== Homo sapiens CGRRF1 (Cell growth regulator with RING finger domain protein 1) ==

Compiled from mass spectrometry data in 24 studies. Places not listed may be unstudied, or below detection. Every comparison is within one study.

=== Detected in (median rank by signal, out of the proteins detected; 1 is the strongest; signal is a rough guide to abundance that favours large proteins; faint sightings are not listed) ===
  MAST109 cells: no. 4900 of 8700 (1 study)
  Mast97 cells: no. 5200 of 8700 (1 study)
  KCNR cells: no. 5600 of 8700 (1 study)
  SH-SY5Y cells: no. 5700 of 8700 (1 study)
  A549 cells (Homo sapiens with Influenza A virus): no. 5900 of 8800 (2 studies, 5700 to 6000)
  iPSC-derived macrophages: no. 6200 of 9100 (1 study)

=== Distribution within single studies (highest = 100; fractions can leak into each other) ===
  HCC38 cells 100, CAL-51 cells 57, HCC1143 cells 55, MCF7 cells 51, down to HCC1419 cells 31
  NALM-16 cells 100, MOLT-17 cells 98, A3 cells 97, NALM-6 cells 95, down to SUP-B15 cells 36
  fractions of HEK293T cells: SEC61b-positive ER membrane vesicles 100, microsomes 19, whole 7

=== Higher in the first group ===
  influenza A virus infection (18 h) vs mock — human A549 cells — 1.7-fold (n=3)
  alpha variant SARS-CoV-2 (7 days) vs not infected — human Calu-3 lung adenocarcinoma cells — 1.5-fold (n=3)
  FBL knockdown vs scrambled control, 96 h — cultured human cells — 1.4-fold (n=3)
  STM METTL3 inhibitor vs DMSO — cultured human cells — 1.5-fold (n=4)
  WEHI-092 (10 µM, 6 h) vs DMSO — human DLD-1 colorectal cancer cells — 2.2-fold (n=5)
  WEHI-092 (6 h) vs DMSO — human DLD-1 colorectal adenocarcinoma cells — 2.2-fold (n=5)
  narciclasine (24 h) vs DMSO — human HMC3 microglial cells — 1.9-fold (n=3)
  Ngn2-induced neurons (18 days) vs hiPSCs — human hiPSC-derived Ngn2-induced neurons vs human hiPSCs — 2.8-fold (n=2)
  5 uM brequinar (7 days) vs DMSO — human PaTu-8902 pancreatic cancer cells — 1.6-fold (n=3)
  day 3 vs day 0 of neuronal induction, 3D culture — human ReNcell neural stem cells differentiated into neurons — 1.5-fold (n=2)
  day 8 vs day 0 of neuronal induction, 3D culture — human ReNcell neural stem cells differentiated into neurons — 1.6-fold (n=2)
  day 18 vs day 0 of neuronal induction, 3D culture — human ReNcell neural stem cells differentiated into neurons — 1.4-fold (n=2)
  EZH2 inhibitor vs DMSO — human SU-DHL-6 diffuse large B cell lymphoma cells — 2.1-fold (n=4)

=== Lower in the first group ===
  Torin vs DMSO — cultured human cells (FamC set) — 1.6-fold (n=4)
  10 mM FAC vs untreated — human Huh7 hepatoma cells — 1.5-fold (n=4)
  10 mM FAC with copper vs untreated — human Huh7 hepatoma cells — 1.9-fold (n=4)
  day 21 of neuronal differentiation vs undifferentiated iPSCs — human KOLF2.1J iPSCs differentiated into neurons in culture — 1.8-fold (n=5)
  ALKAL2 with lorlatinib vs ALKAL2 alone, 24 h — human NB1 neuroblastoma cells — 1.4-fold (n=2)
  compound T (48 h) vs DMSO — human PC3 cells — 1.5-fold (n=3)

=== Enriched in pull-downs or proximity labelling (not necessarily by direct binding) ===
  Kir2.1 Δ314-315 mutant BioID vs transmembrane control BioID — BirA*-FLAG bait BioID streptavidin pull-downs from human Flp-In T-REx 293 cells — quantified only in Kir2.1 mutant (n=3)
  TurboID-TMEM120A vs TurboID-NES — streptavidin pull-downs from ER membrane fractions of human HEK293T cells treated with oleic acid — 11-fold (n=3)
  673A-MA probe pull-down vs DMSO no-probe control — streptavidin pull-downs from human cells with doxycycline-induced NRAS Q61R expression after 14 days of senescence induction — quantified only in 673A-MA probe (n=4)